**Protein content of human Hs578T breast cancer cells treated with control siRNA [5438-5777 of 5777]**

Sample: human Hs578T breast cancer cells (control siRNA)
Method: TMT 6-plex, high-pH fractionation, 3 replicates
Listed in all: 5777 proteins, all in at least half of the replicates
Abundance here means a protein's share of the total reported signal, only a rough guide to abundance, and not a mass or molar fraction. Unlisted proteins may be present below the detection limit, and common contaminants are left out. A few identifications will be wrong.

MON1A – Vacuolar fusion protein MON1 homolog A	5.1 ppm
NR3C1 – Glucocorticoid receptor	5.1 ppm
EFHD1 – EF-hand domain-containing protein D1	5.1 ppm
ZNF571 – Zinc finger protein 571	5.1 ppm
POGLUT2 – Protein O-glucosyltransferase 2	5.1 ppm
INTS2 – Integrator complex subunit 2	5.1 ppm
TUBA4A – Tubulin alpha-4A chain	5.1 ppm
SFT2D3 – Vesicle transport protein SFT2C	5.1 ppm
TTPAL – Alpha-tocopherol transfer protein-like	5 ppm
MTERF4 – Transcription termination factor 4, mitochondrial	5 ppm
TIMM10B – Mitochondrial import inner membrane translocase subunit Tim10 B	5 ppm
STX3 – Syntaxin-3	5 ppm
MAPKAPK3 – MAP kinase-activated protein kinase 3	5 ppm
NPHP3 – Nephrocystin-3	5 ppm
UBE2E2 – Ubiquitin-conjugating enzyme E2 E2	5 ppm
C1orf122 – Uncharacterized protein C1orf122	5 ppm
MRM1 – rRNA methyltransferase 1, mitochondrial	5 ppm
ZC3H3 – Zinc finger CCCH domain-containing protein 3	5 ppm
ITM2C – Integral membrane protein 2C	5 ppm
CDK5RAP1 – Mitochondrial tRNA methylthiotransferase CDK5RAP1	5 ppm
FAM171A1 – Protein FAM171A1	4.9 ppm
ATG13 – Autophagy-related protein 13	4.9 ppm
TRIT1 – tRNA dimethylallyltransferase	4.9 ppm
LRRC8B – Volume-regulated anion channel subunit LRRC8B	4.9 ppm
MCMBP – Mini-chromosome maintenance complex-binding protein	4.9 ppm
TP53BP2 – Apoptosis-stimulating of p53 protein 2	4.9 ppm
SCLY – Selenocysteine lyase	4.9 ppm
EFNB2 – Ephrin-B2	4.8 ppm
IBTK – Inhibitor of Bruton tyrosine kinase	4.8 ppm
JAK2 – Tyrosine-protein kinase JAK2	4.8 ppm
ENTPD5 – Nucleoside diphosphate phosphatase ENTPD5	4.8 ppm
POLR2I – DNA-directed RNA polymerase II subunit RPB9	4.8 ppm
PPP2R3A – Serine/threonine-protein phosphatase 2A regulatory subunit B'' subunit alpha	4.8 ppm
RABGGTA – Geranylgeranyl transferase type-2 subunit alpha	4.7 ppm
MMTAG2 – Multiple myeloma tumor-associated protein 2	4.7 ppm
AKAP10 – A-kinase anchor protein 10, mitochondrial	4.7 ppm
PIP5K1C – Phosphatidylinositol 4-phosphate 5-kinase type-1 gamma	4.7 ppm
ADAM19 – Disintegrin and metalloproteinase domain-containing protein 19	4.7 ppm
RBBP5 – Retinoblastoma-binding protein 5	4.7 ppm
CDK4 – Cyclin-dependent kinase 4	4.7 ppm
MADD – MAP kinase-activating death domain protein	4.7 ppm
HYI – Hydroxypyruvate isomerase	4.7 ppm
NUDT16L1 – Tudor-interacting repair regulator protein	4.7 ppm
CEP131 – Centrosomal protein of 131 kDa	4.7 ppm
SLC8A1 – Sodium/calcium exchanger 1	4.6 ppm
CSNK1D – Casein kinase I isoform delta	4.6 ppm
ZNF706 – Zinc finger protein 706	4.6 ppm
STAT2 – Signal transducer and activator of transcription 2	4.6 ppm
CIZ1 – Cip1-interacting zinc finger protein	4.6 ppm
GNL3L – Guanine nucleotide-binding protein-like 3-like protein	4.6 ppm
MEMO1 – Protein MEMO1	4.6 ppm
LENG9 – Leukocyte receptor cluster member 9	4.6 ppm
WDHD1 – WD repeat and HMG-box DNA-binding protein 1	4.6 ppm
SHROOM2 – Protein Shroom2	4.6 ppm
STOML1 – Stomatin-like protein 1	4.5 ppm
SETX – Probable helicase senataxin	4.5 ppm
PPP4R3B – Serine/threonine-protein phosphatase 4 regulatory subunit 3B	4.5 ppm
ACTR5 – Actin-related protein 5	4.5 ppm
CPEB2 – Cytoplasmic polyadenylation element-binding protein 2	4.5 ppm
C1S – Complement C1s subcomponent	4.5 ppm
PCIF1 – mRNA (2'-O-methyladenosine-N(6)-)-methyltransferase	4.5 ppm
ARIH2 – E3 ubiquitin-protein ligase ARIH2	4.5 ppm
RPS10-NUDT3 – Protein RPS10-NUDT3	4.5 ppm
ATF7 – Cyclic AMP-dependent transcription factor ATF-7	4.5 ppm
PABPC3 – Polyadenylate-binding protein 3	4.4 ppm
PMS2 – Mismatch repair endonuclease PMS2	4.4 ppm
ANKRD44 – Serine/threonine-protein phosphatase 6 regulatory ankyrin repeat subunit B	4.4 ppm
CCNA2 – Cyclin-A2	4.4 ppm
TFPT – TCF3 fusion partner	4.4 ppm
GPR176 – G-protein coupled receptor 176	4.4 ppm
MKLN1 – Muskelin	4.3 ppm
LRP5 – Low-density lipoprotein receptor-related protein 5	4.3 ppm
ZSWIM9 – Uncharacterized protein ZSWIM9	4.3 ppm
CDK17 – Cyclin-dependent kinase 17	4.3 ppm
LIMD1 – LIM domain-containing protein 1	4.3 ppm
PRR3 – Proline-rich protein 3	4.3 ppm
NLRP1 – NACHT, LRR and PYD domains-containing protein 1	4.3 ppm
FNBP4 – Formin-binding protein 4	4.3 ppm
STARD13 – StAR-related lipid transfer protein 13	4.3 ppm
ZEB2 – Zinc finger E-box-binding homeobox 2	4.3 ppm
SLC7A2 – Cationic amino acid transporter 2	4.2 ppm
METTL7A – Methyltransferase-like protein 7A	4.2 ppm
FAM76B – Protein FAM76B	4.2 ppm
ITFG1 – T-cell immunomodulatory protein	4.2 ppm
NCAPD3 – Condensin-2 complex subunit D3	4.2 ppm
PAPOLG – Poly(A) polymerase gamma	4.2 ppm
C18orf21 – UPF0711 protein C18orf21	4.2 ppm
GUSB – Beta-glucuronidase	4.2 ppm
NGLY1 – Peptide-N(4)-(N-acetyl-beta-glucosaminyl)asparagine amidase	4.2 ppm
ANKRD13C – Ankyrin repeat domain-containing protein 13C	4.1 ppm
DDI2 – Protein DDI1 homolog 2	4.1 ppm
MCOLN3 – Mucolipin-3	4.1 ppm
KCTD3 – BTB/POZ domain-containing protein KCTD3	4.1 ppm
MTRR – Methionine synthase reductase	4.1 ppm
UBL7 – Ubiquitin-like protein 7	4.1 ppm
MEAF6 – Chromatin modification-related protein MEAF6	4.1 ppm
CDK11A – Cyclin-dependent kinase 11A	4.1 ppm
AVL9 – Late secretory pathway protein AVL9 homolog	4.1 ppm
ATP1A3 – Sodium/potassium-transporting ATPase subunit alpha-3	4.1 ppm
CHTF18 – Chromosome transmission fidelity protein 18 homolog	4.1 ppm
SEC61A2 – Protein transport protein Sec61 subunit alpha isoform 2	4 ppm
RSBN1L – Lysine-specific demethylase RSBN1L	4 ppm
GCSH – Glycine cleavage system H protein, mitochondrial	4 ppm
LAMC2 – Laminin subunit gamma-2	4 ppm
SECISBP2L – Selenocysteine insertion sequence-binding protein 2-like	4 ppm
ERCC4 – DNA repair endonuclease XPF	4 ppm
TBC1D7 – TBC1 domain family member 7	4 ppm
BCAR2 – Breast cancer anti-estrogen resistance 2	4 ppm
HINT3 – Adenosine 5'-monophosphoramidase HINT3	4 ppm
MED25 – Mediator of RNA polymerase II transcription subunit 25	4 ppm
TAF12 – Transcription initiation factor TFIID subunit 12	4 ppm
NAA35 – N-alpha-acetyltransferase 35, NatC auxiliary subunit	3.9 ppm
CA5B – Carbonic anhydrase 5B, mitochondrial	3.9 ppm
FAR2 – Fatty acyl-CoA reductase 2	3.9 ppm
DGKZ – Diacylglycerol kinase zeta	3.9 ppm
NME6 – Nucleoside diphosphate kinase 6	3.9 ppm
E2F3 – Transcription factor E2F3	3.9 ppm
CEP192 – Centrosomal protein of 192 kDa	3.9 ppm
BOLA2 – BolA-like protein 2	3.9 ppm
CALHM2 – Calcium homeostasis modulator protein 2	3.9 ppm
YJU2 – Splicing factor YJU2	3.9 ppm
CHIC2 – Cysteine-rich hydrophobic domain-containing protein 2	3.8 ppm
FAM111A – Serine protease FAM111A	3.8 ppm
DES – Desmin	3.8 ppm
PDE3A – cGMP-inhibited 3',5'-cyclic phosphodiesterase 3A	3.8 ppm
BRWD1 – Bromodomain and WD repeat-containing protein 1	3.8 ppm
RPAP1 – RNA polymerase II-associated protein 1	3.8 ppm
FBXO22 – F-box only protein 22	3.8 ppm
SLC25A44 – Solute carrier family 25 member 44	3.7 ppm
CIR1 – Corepressor interacting with RBPJ 1	3.7 ppm
IFT27 – Intraflagellar transport protein 27 homolog	3.7 ppm
EPHA4 – Ephrin type-A receptor 4	3.7 ppm
FOXK2 – Forkhead box protein K2	3.7 ppm
CHURC1 – Protein Churchill	3.7 ppm
CPEB4 – Cytoplasmic polyadenylation element-binding protein 4	3.7 ppm
RBM4B – RNA-binding protein 4B	3.7 ppm
NUSAP1 – Nucleolar and spindle-associated protein 1	3.7 ppm
DDA1 – DET1- and DDB1-associated protein 1	3.7 ppm
LSM1 – U6 snRNA-associated Sm-like protein LSm1	3.7 ppm
TRIM24 – Transcription intermediary factor 1-alpha	3.7 ppm
LMCD1 – LIM and cysteine-rich domains protein 1	3.6 ppm
COA1 – Cytochrome c oxidase assembly factor 1 homolog	3.6 ppm
CLASRP – CLK4-associating serine/arginine rich protein	3.6 ppm
SLC19A1 – Folate transporter 1	3.6 ppm
PPT2 – Lysosomal thioesterase PPT2	3.6 ppm
FERMT1 – Fermitin family homolog 1	3.6 ppm
BRD9 – Bromodomain-containing protein 9	3.6 ppm
TARBP1 – tRNA (guanosine(18)-2'-O)-methyltransferase TARBP1	3.6 ppm
SCN3A – Sodium channel protein type 3 subunit alpha	3.6 ppm
RELL1 – RELT-like protein 1	3.6 ppm
ACTG1 – Actin, cytoplasmic 2, N-terminally processed	3.5 ppm
PUM2 – Pumilio homolog 2	3.5 ppm
SETD1B – Histone-lysine N-methyltransferase SETD1B	3.5 ppm
BOD1L1 – Biorientation of chromosomes in cell division protein 1-like 1	3.5 ppm
PHF3 – PHD finger protein 3	3.5 ppm
UBBP4 – Protein UBBP4	3.5 ppm
BTN3A2 – Butyrophilin subfamily 3 member A2	3.5 ppm
CNNM2 – Metal transporter CNNM2	3.5 ppm
HJURP – Holliday junction recognition protein	3.5 ppm
ZMYM1 – Zinc finger MYM-type protein 1	3.5 ppm
KIF5C – Kinesin heavy chain isoform 5C	3.5 ppm
SORT1 – Sortilin	3.5 ppm
ALG13 – UDP-N-acetylglucosamine transferase subunit ALG13	3.5 ppm
ZNF574 – Zinc finger protein 574	3.5 ppm
RRP36 – Ribosomal RNA processing protein 36 homolog	3.4 ppm
MAN2C1 – Alpha-mannosidase 2C1	3.4 ppm
HMCN1 – Hemicentin-1	3.4 ppm
RAB6B – Ras-related protein Rab-6B	3.4 ppm
CEP44 – Centrosomal protein of 44 kDa	3.4 ppm
UIMC1 – BRCA1-A complex subunit RAP80	3.4 ppm
TPRN – Taperin	3.4 ppm
DNAJB5 – DnaJ homolog subfamily B member 5	3.4 ppm
TAF5L – TAF5-like RNA polymerase II p300/CBP-associated factor-associated factor 65 kDa subunit 5L	3.3 ppm
VIPAS39 – Spermatogenesis-defective protein 39 homolog	3.3 ppm
TMEM9B – Transmembrane protein 9B	3.3 ppm
RAP2C – Ras-related protein Rap-2c	3.3 ppm
USP40 – Ubiquitin carboxyl-terminal hydrolase 40	3.3 ppm
MAP3K3 – Mitogen-activated protein kinase kinase kinase 3	3.3 ppm
RCE1 – CAAX prenyl protease 2	3.3 ppm
ZNHIT6 – Box C/D snoRNA protein 1	3.3 ppm
ZMYM3 – Zinc finger MYM-type protein 3	3.2 ppm
TNPO2 – Transportin-2	3.2 ppm
TSKU – Tsukushi	3.2 ppm
PIP4P1 – Type 1 phosphatidylinositol 4,5-bisphosphate 4-phosphatase	3.2 ppm
SEMA4C – Semaphorin-4C	3.2 ppm
KIFAP3 – Kinesin-associated protein 3	3.2 ppm
ATE1 – Arginyl-tRNA--protein transferase 1	3.2 ppm
MTFMT – Methionyl-tRNA formyltransferase, mitochondrial	3.2 ppm
DPYD – Dihydropyrimidine dehydrogenase [NADP(+)]	3.2 ppm
RMC1 – Regulator of MON1-CCZ1 complex	3.1 ppm
IXL – Intersex-like (Drosophila)	3.1 ppm
FOXC1 – Forkhead box protein C1	3.1 ppm
MYO1G – Unconventional myosin-Ig	3.1 ppm
ATP5B – ATP synthase subunit beta, mitochondrial	3.1 ppm
GALNT13 – Polypeptide N-acetylgalactosaminyltransferase 13	3.1 ppm
TMEM120B – Transmembrane protein 120B	3.1 ppm
DOHH – Deoxyhypusine hydroxylase	3.1 ppm
ZMYM2 – Zinc finger MYM-type protein 2	3 ppm
USP11 – Ubiquitin carboxyl-terminal hydrolase 11	3 ppm
MTIF3 – Translation initiation factor IF-3, mitochondrial	3 ppm
TGFBR2 – TGF-beta receptor type-2	3 ppm
TRMT10A – tRNA methyltransferase 10 homolog A	3 ppm
NFATC4 – Nuclear factor of activated T-cells, cytoplasmic 4	3 ppm
SH3GLB2 – Endophilin-B2	3 ppm
BLTP2 – Bridge-like lipid transfer protein family member 2	3 ppm
AGPAT4 – 1-acyl-sn-glycerol-3-phosphate acyltransferase delta	3 ppm
HAUS4 – HAUS augmin-like complex subunit 4	2.9 ppm
ERCC6L – DNA excision repair protein ERCC-6-like	2.9 ppm
TANGO6 – Transport and Golgi organization protein 6 homolog	2.9 ppm
KLF12 – Krueppel-like factor 12	2.9 ppm
ODF2 – Outer dense fiber protein 2	2.9 ppm
LCMT2 – tRNA wybutosine-synthesizing protein 4	2.9 ppm
CASKIN2 – Caskin-2	2.9 ppm
TBC1D22A – TBC1 domain family member 22A	2.9 ppm
TOX2 – TOX high mobility group box family member 2	2.9 ppm
RMDN2 – Regulator of microtubule dynamics protein 2	2.9 ppm
FAM120B – Constitutive coactivator of peroxisome proliferator-activated receptor gamma	2.8 ppm
CDK5RAP2 – CDK5 regulatory subunit-associated protein 2	2.8 ppm
SRR – Serine racemase	2.8 ppm
IFIT1 – Antiviral innate immune response effector IFIT1	2.8 ppm
MDFIC – MyoD family inhibitor domain-containing protein	2.8 ppm
MAP1LC3A – Microtubule-associated protein 1 light chain 3 alpha	2.7 ppm
LRSAM1 – E3 ubiquitin-protein ligase LRSAM1	2.7 ppm
SAC3D1 – SAC3 domain-containing protein 1	2.7 ppm
PRKAR1B – cAMP-dependent protein kinase type I-beta regulatory subunit	2.7 ppm
ACTN2 – Alpha-actinin-2	2.7 ppm
TIGAR – Fructose-2,6-bisphosphatase TIGAR	2.7 ppm
POLR3F – DNA-directed RNA polymerase III subunit RPC6	2.7 ppm
PYROXD1 – Pyridine nucleotide-disulfide oxidoreductase domain-containing protein 1	2.7 ppm
PABPN1 – Polyadenylate-binding protein 2	2.6 ppm
PTGS2 – Prostaglandin G/H synthase 2	2.6 ppm
ORMDL2 – ORM1-like protein 2	2.6 ppm
RAB11FIP1 – Rab11 family-interacting protein 1	2.6 ppm
SELENOO – Protein adenylyltransferase SelO, mitochondrial	2.6 ppm
ARHGAP45 – Rho GTPase-activating protein 45	2.6 ppm
TMEM231 – Transmembrane protein 231	2.6 ppm
PXK – PX domain-containing protein kinase-like protein	2.6 ppm
VPS13D – Intermembrane lipid transfer protein VPS13D	2.5 ppm
ZNF615 – Zinc finger protein 615	2.5 ppm
LRCH1 – Leucine-rich repeat and calponin homology domain-containing protein 1	2.5 ppm
UBTD2 – Ubiquitin domain-containing protein 2	2.5 ppm
TADA3 – Transcriptional adapter 3	2.5 ppm
TBC1D2 – TBC1 domain family member 2A	2.5 ppm
CCNH – Cyclin-H	2.4 ppm
RC3H1 – Roquin-1	2.4 ppm
ANKRD27 – Ankyrin repeat domain-containing protein 27	2.4 ppm
NUBP1 – Cytosolic Fe-S cluster assembly factor NUBP1	2.4 ppm
ALKBH2 – DNA oxidative demethylase ALKBH2	2.4 ppm
TNFAIP1 – BTB/POZ domain-containing adapter for CUL3-mediated RhoA degradation protein 2	2.4 ppm
AK5 – Adenylate kinase isoenzyme 5	2.4 ppm
SAMD4B – Protein Smaug homolog 2	2.3 ppm
NACA4P – Putative nascent polypeptide-associated complex subunit alpha-like protein	2.3 ppm
NFKBIE – NF-kappa-B inhibitor epsilon	2.3 ppm
EMILIN2 – EMILIN-2	2.3 ppm
TMCC1 – Transmembrane and coiled-coil domains protein 1	2.3 ppm
RNF149 – E3 ubiquitin-protein ligase RNF149	2.3 ppm
TRAPPC13 – Trafficking protein particle complex subunit 13	2.2 ppm
FHIP1B – FHF complex subunit HOOK-interacting protein 1B	2.2 ppm
TMX4 – Thioredoxin-related transmembrane protein 4	2.2 ppm
H7C1Q1 – Cytosolic arginine sensor for mTORC1 subunit 1	2.2 ppm
DVL2 – Segment polarity protein dishevelled homolog DVL-2	2.2 ppm
ARID4A – AT-rich interactive domain-containing protein 4A	2.2 ppm
OAS1 – 2'-5'-oligoadenylate synthase 1	2.2 ppm
PACC1 – Proton-activated chloride channel	2.2 ppm
FZD7 – Frizzled-7	2.2 ppm
GUF1 – Translation factor GUF1, mitochondrial	2.1 ppm
PTBP2 – Polypyrimidine tract-binding protein 2	2.1 ppm
APBB2 – Amyloid beta precursor protein binding family B member 2	2.1 ppm
DUSP23 – Dual specificity protein phosphatase 23	2.1 ppm
USP28 – Ubiquitin carboxyl-terminal hydrolase 28	2 ppm
APOBEC3F – DNA dC->dU-editing enzyme APOBEC-3F	2 ppm
CDKL5 – Cyclin-dependent kinase-like 5	2 ppm
TRIM16L – Tripartite motif-containing protein 16-like protein	2 ppm
TWNK – Twinkle mtDNA helicase	1.9 ppm
BCL3 – B-cell lymphoma 3 protein	1.9 ppm
CPNE7 – Copine-7	1.9 ppm
NFATC2IP – NFATC2-interacting protein	1.9 ppm
PLPPR2 – Phospholipid phosphatase-related protein type 2	1.9 ppm
UBQLN4 – Ubiquilin-4	1.9 ppm
COBLL1 – Cordon-bleu protein-like 1	1.8 ppm
DIP2C – Disco-interacting protein 2 homolog C	1.8 ppm
BRAF – Serine/threonine-protein kinase B-raf	1.8 ppm
CXCL8 – Interleukin-8	1.8 ppm
PPM1B – Protein phosphatase 1B	1.8 ppm
FGFR1 – Fibroblast growth factor receptor 1	1.8 ppm
BICD1 – Protein bicaudal D homolog 1	1.8 ppm
RASA4B – Ras GTPase-activating protein 4B	1.8 ppm
SUOX – Sulfite oxidase, mitochondrial	1.7 ppm
ZDHHC8 – Palmitoyltransferase ZDHHC8	1.7 ppm
HABP4 – Intracellular hyaluronan-binding protein 4	1.6 ppm
PLS1 – Plastin-1	1.6 ppm
DNM1 – Dynamin-1	1.6 ppm
APBA3 – Amyloid-beta A4 precursor protein-binding family A member 3	1.6 ppm
C1orf50 – Uncharacterized protein C1orf50	1.6 ppm
DDX19B – ATP-dependent RNA helicase DDX19B	1.6 ppm
HSP90AB3P – Putative heat shock protein HSP 90-beta-3	1.6 ppm
GNPTG – N-acetylglucosamine-1-phosphotransferase subunit gamma	1.6 ppm
NRSN2 – Neurensin-2	1.6 ppm
MANEAL – Glycoprotein endo-alpha-1,2-mannosidase-like protein	1.6 ppm
TASOR2 – Protein TASOR 2	1.6 ppm
FAM40B – Family with sequence similarity 40, member B	1.5 ppm
WDR35 – WD repeat-containing protein 35	1.5 ppm
ZNF217 – Zinc finger protein 217	1.5 ppm
TNS2 – Tensin-2	1.5 ppm
ZNF806 – Zinc finger protein 806	1.5 ppm
HIC1 – Hypermethylated in cancer 1 protein	1.4 ppm
SERPINI1 – Neuroserpin	1.4 ppm
TUBA8 – Tubulin alpha-8 chain	1.4 ppm
GPSM1 – G-protein-signaling modulator 1	1.4 ppm
BTBD1 – BTB/POZ domain-containing protein 1	1.4 ppm
TRIM11 – E3 ubiquitin-protein ligase TRIM11	1.4 ppm
ABI3BP – Target of Nesh-SH3	1.3 ppm
PYGM – Glycogen phosphorylase, muscle form	1.3 ppm
GNPDA1 – Glucosamine-6-phosphate deaminase 1	1.3 ppm
ZNF646 – Zinc finger protein 646	1.3 ppm
IQSEC2 – IQ motif and SEC7 domain-containing protein 2	1.3 ppm
YEATS2 – YEATS domain-containing protein 2	1.3 ppm
BLTP3A – Bridge-like lipid transfer protein family member 3A	1.2 ppm
RREB1 – Ras-responsive element-binding protein 1	1.2 ppm
GEMIN7 – Gem-associated protein 7	1.2 ppm
POM121 – Nuclear envelope pore membrane protein POM 121	1.1 ppm
ARFIP2 – Arfaptin-2	1.1 ppm
CNNM4 – Metal transporter CNNM4	1 ppm
MOSPD3 – Motile sperm domain-containing protein 3	1 ppm
NOTCH1 – Neurogenic locus notch homolog protein 1	1 ppm
TMEM39B – Transmembrane protein 39B	0.97 ppm
SFXN4 – Sideroflexin-4	0.92 ppm
PEX5 – Peroxisomal targeting signal 1 receptor	0.92 ppm
FHOD3 – FH1/FH2 domain-containing protein 3	0.86 ppm
BLTP3B – Bridge-like lipid transfer protein family member 3B	0.85 ppm
RRAGD – Ras-related GTP-binding protein D	0.81 ppm
CARD19 – Caspase recruitment domain-containing protein 19	0.79 ppm
ABHD3 – Phospholipase ABHD3	0.72 ppm
STK25 – Serine/threonine-protein kinase 25	0.69 ppm
RAB11A – Ras-related protein Rab-11A	0.64 ppm
GNB3 – Guanine nucleotide-binding protein G(I)/G(S)/G(T) subunit beta-3	0.59 ppm
RGPD3 – RanBP2-like and GRIP domain-containing protein 3	0.45 ppm
CAMK1 – Calcium/calmodulin-dependent protein kinase type 1	0.4 ppm
OSBP2 – Oxysterol-binding protein 2	0.38 ppm
NDEL1 – Nuclear distribution protein nudE-like 1	0.37 ppm